**Small molecules in the liver of sedentary adult female F344 rats (negative-mode LC-MS)**

Liver was taken from adult female Fischer 344 rats that served as sedentary controls in an eight-week treadmill endurance training study. Control rats were placed on a stationary treadmill on the same schedule as the trained animals. Powdered liver was extracted and analysed by untargeted reversed-phase LC-MS in negative ion mode, which favours acidic molecules such as bile acids, fatty acids and organic acids.

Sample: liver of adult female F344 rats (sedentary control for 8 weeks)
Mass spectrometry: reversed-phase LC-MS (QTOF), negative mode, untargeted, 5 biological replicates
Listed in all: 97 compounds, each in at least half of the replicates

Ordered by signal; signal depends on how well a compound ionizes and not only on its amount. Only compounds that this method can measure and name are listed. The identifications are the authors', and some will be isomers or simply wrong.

1. Taurocholic acid
2. Glycohyocholic acid
3. Glycocholic acid
4. AMP
5. Taurochenodeoxycholic acid	found in 4 of 5
6. Taurodeoxycholic acid
7. FA 20:4
8. FA 16:0
9. EPA
10. FA 22:6
11. Taurohyodeoxycholic acid
12. Tauroursodeoxycholic acid
13. FA 18:2
14. FA 18:1
15. Taurine
16. Tauro-alpha-muricholic acid
17. Tauromuricholic acid
18. Tauro-alpha-muricholic acid or Tauro-beta-muricholic acid
19. Taurohyocholic acid
20. Uric acid
21. FA 18:0
22. Maleic acid
23. Phenylalanine
24. Tryptophan
25. Malic acid
26. FA 20:3
27. FA 22:5
28. Glycoursodeoxycholic acid
29. Glycohyodeoxycholic acid
30. FA 22:4
31. FA 18:3
32. Succinic acid
33. Sphingosine 1-phosphate
34. FA 16:1
35. Xanthosine
36. Glutamine
37. Lactic acid
38. Citric acid
39. Tyrosine
40. Uridine
41. alpha-Muricholic acid
42. 3-Hydroxybutyric acid
43. Histidine
44. Glycochenodeoxycholic acid
45. FA 20:1
46. omega-Muricholic acid
47. 2-Hydroxybutyric acid
48. Glutamic acid
49. beta-Muricholic acid
50. Deoxycholic acid
51. FA 20:2
52. Glycodeoxycholic acid
53. Aspartic acid
54. FA 14:0
55. Hyodeoxycholic acid
56. Ursodeoxycholic acid
57. N-Methylaspartic acid
58. FA 17:0
59. Hippuric acid
60. FA 17:1;O2
61. gamma-Glutamylleucine
62. FA 14:1
63. FA 14:2
64. Serine
65. FA 18:4
66. FA 24:1
67. Hydroxyphenyllactic acid
68. Cholic acid	found in 4 of 5
69. FA 14:0;O
70. Chenodeoxycholic acid
71. Glutaric acid
72. FA 20:0
73. FA 12:0;O
74. N-Acetylleucine
75. FA 19:1
76. FA 22:3
77. Indoleacrylic acid
78. FA 24:0
79. 4-Methyl-2-oxopentanoic acid
80. 3-Hydroxybenzoic acid
81. gamma-Glutamylisoleucine
82. Threonine
83. FA 22:0
84. FA 12:1
85. Citramalic acid
86. 3-Methyl-2-oxopentanoic acid
87. cis-Aconitic acid
88. FA 10:0;O
89. FA 8:0;O
90. N-Acetylphenylalanine
91. Phenylacetylglutamine
92. Phenylacetic acid
93. Indolelactic acid
94. Phenyllactic acid
95. Kynurenic acid
96. Methyl 3-hydroxybenzoate
97. Deoxycytidine

Taurine-conjugated bile acids, led by taurocholic acid, dominate the list, in keeping with the liver's role in making and conjugating bile acids; rodent-specific muricholic acids also appear. Polyunsaturated fatty acids such as arachidonic and docosahexaenoic acid rank high among the free fatty acids.